== chb – CLIP-associating protein, Drosophila melanogaster ==

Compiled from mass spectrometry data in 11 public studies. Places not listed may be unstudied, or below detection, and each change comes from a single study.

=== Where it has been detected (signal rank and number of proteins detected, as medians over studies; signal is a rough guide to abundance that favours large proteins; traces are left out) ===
- S2R+ cells [no. 1600 of 4200 (1 study)]
- head [no. 2000 of 4600 (4 studies, 380 to 2400)]
- preblastoderm embryo extract [no. 1700 of 2500 (1 study)]
- larva [no. 2800 of 5000 (1 study)]
- prepupa [no. 3400 of 6900 (1 study)]
- testis [no. 3100 of 5700 (1 study)]

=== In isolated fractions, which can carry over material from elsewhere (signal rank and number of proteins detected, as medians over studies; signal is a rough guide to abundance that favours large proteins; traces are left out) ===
- S2 cells, lipid droplets [no. 510 of 4100 (1 study)]
- embryo, nucleus [no. 990 of 3600 (1 study)]
- Kc167 cells, nucleus [no. 1100 of 3600 (1 study)]